A8K5D9 – Anillin, Homo sapiens

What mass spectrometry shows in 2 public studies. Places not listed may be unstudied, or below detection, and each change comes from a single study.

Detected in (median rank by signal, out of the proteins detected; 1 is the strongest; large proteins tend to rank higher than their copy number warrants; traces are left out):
- AML cells; rank 2400 of 5700 (1 study)

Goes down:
- human gingival fibroblasts cultured in vitro | HSV-1 infection 48 h vs 0 h | 1.6× (n=3)
- human gingival fibroblasts cultured in vitro | HSV-1 infection 72 h vs 0 h | 1.7× (n=3)